== Compounds identified in Micromonospora chokoriensis cultures grown on A1 agar ==

Micromonospora chokoriensis, a soil actinomycete, was grown on A1 agar, a rich medium based on starch, yeast extract and peptone. The cultures were extracted by the Bligh and Dyer method, which partitions material between a methanol–water layer and a chloroform layer. The lower, chloroform layer was dried, taken up in methanol and analysed by LC-MS/MS. Compounds were named by matching fragment spectra to reference libraries.

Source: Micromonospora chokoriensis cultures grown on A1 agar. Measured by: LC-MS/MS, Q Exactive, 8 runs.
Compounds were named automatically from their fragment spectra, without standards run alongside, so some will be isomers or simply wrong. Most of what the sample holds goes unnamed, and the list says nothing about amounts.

metabolite	runs_identified_in
Cyclo(Trp-Pro)	8/8
Dehydroxynocardamine	8/8
cyclo(Tyr-Pro)	6/8
Deferoxamine	6/8
Deferrioxamine E	6/8
Rabelomycin	3/8

Several hydroxamate siderophores were matched: deferoxamine (desferrioxamine B), the cyclic desferrioxamine E and dehydroxynocardamine. Actinomycetes secrete these to capture iron. The proline-containing cyclic dipeptides cyclo(Trp-Pro) and cyclo(Tyr-Pro) and the angucyclinone polyketide rabelomycin are also typical actinomycete products, though library matches can confuse close structural relatives.